LOC690000 – Similar to CG3740-PA, Rattus norvegicus

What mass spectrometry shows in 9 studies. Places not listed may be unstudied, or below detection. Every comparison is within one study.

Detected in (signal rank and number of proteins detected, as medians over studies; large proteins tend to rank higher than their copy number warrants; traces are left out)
• right ventricle: #2000 of 5300 (1 study)
• heart: #2400 of 5700 (2 studies, 1300 to 3500)
• left ventricle: #2500 of 5400 (1 study)
• NR8383 cells: #2700 of 6000 (1 study)
• heart left ventricle: #2100 of 3400 (1 study)
• primitive heart tube: #3600 of 7100 (1 study)
• right atrium: #3200 of 5700 (1 study)
• left atrium: #3300 of 5600 (1 study)
• neurointermediate lobe of pituitary: #4000 of 7400 (2 studies, 3600 to 4300)
• heart primordium: #4100 of 7200 (1 study)

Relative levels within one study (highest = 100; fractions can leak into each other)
• right ventricle 100, left ventricle 54, right atrium 33, left atrium 27

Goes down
• Tbx18 transduction vs GFP transduction [neonatal rat ventricular myocytes in culture]: 1.4x (n=5)

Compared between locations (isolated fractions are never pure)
• left atrium vs left ventricle [heart tissue of rats]: 1.9x lower (n=3)
• right atrium vs right ventricle [heart tissue of rats]: 2.9x lower (n=3)